== Arabidopsis thaliana 3-hydroxy-3-methylglutaryl-coenzyme A reductase 1 (HMG1) ==

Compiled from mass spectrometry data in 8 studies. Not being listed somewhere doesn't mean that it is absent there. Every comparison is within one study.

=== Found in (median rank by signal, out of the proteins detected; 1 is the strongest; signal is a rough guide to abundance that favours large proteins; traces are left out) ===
  root  no. 2500 of 7100 (2 studies, 1100 to 3900)
  mature pollen  no. 2300 of 3700 (1 study)

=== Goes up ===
  nitrogen starvation vs control with nitrogen, in atg7 knockout [Arabidopsis thaliana plants]: quantified only in atg7 N starvation (n=4)

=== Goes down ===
  10 mM KNO3 vs 1 mM KNO3, in nlp7 mutant [roots of 11-day-old Arabidopsis thaliana seedlings]: 1.9x (n=4)

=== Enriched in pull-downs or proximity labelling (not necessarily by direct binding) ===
  CASP1-TurboID vs cytosolic TurboID [streptavidin pull-downs from roots of Arabidopsis thaliana seedlings fed biotin]: quantified only in CASP1-TurboID (n=3)
  CASP1-TurboID vs plasma membrane TurboID (SYP122) [streptavidin pull-downs from roots of Arabidopsis thaliana seedlings fed biotin]: quantified only in CASP1-TurboID (n=3)
  PNET1-TurboID pull-down vs wild type [streptavidin pull-downs of biotinylated proteins from 4-day-old Arabidopsis thaliana seedlings]: quantified only in PNET1-TurboID (n=2)
  TurboID-ROP6 pull-down vs TurboID-YFP alone, both mock-treated [streptavidin pull-downs from 7-day-old Arabidopsis thaliana seedlings expressing TurboID-Venus-ROP6 vs streptavidin pull-downs from 7-day-old Arabidopsis thaliana seedlings expressing TurboID-YFP]: quantified only in ROP6 mock (n=3)

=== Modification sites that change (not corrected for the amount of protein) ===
  K156 ubiquitination (K-ε-GG) (P14891): dexamethasone (10 µM, 6 h, VND7 induction) vs mock, in VND7-VP16-GR line [10-day-old Arabidopsis thaliana seedlings]: quantified only in VND7 mock (n=4)